== PDHB (Pyruvate dehydrogenase E1 component subunit beta) in Equus caballus ==

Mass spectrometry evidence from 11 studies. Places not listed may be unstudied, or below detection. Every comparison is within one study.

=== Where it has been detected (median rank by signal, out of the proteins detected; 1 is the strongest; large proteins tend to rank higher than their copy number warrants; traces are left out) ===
right ventricle  #57 of 4600 (1 study)
sperm  #18 of 190 (2 studies, 15 to 22)
left atrium  #77 of 3100 (3 studies, 67 to 190)
right atrium  #120 of 3900 (2 studies, 69 to 180)
left ventricle  #160 of 3600 (2 studies, 55 to 270)
yolk sac fluid  #130 of 660 (1 study)
common digital extensor tendon  #370 of 3800 (1 study)
superficial digital flexor tendon  #420 of 4600 (1 study)
deep digital flexor tendon  #450 of 3900 (1 study)
dental pulp  #240 of 880 (1 study)
endometrium  #420 of 2000 (1 study)
myofibroblasts  #600 of 3200 (1 study)
articular cartilage  #1400 of 3000 (1 study)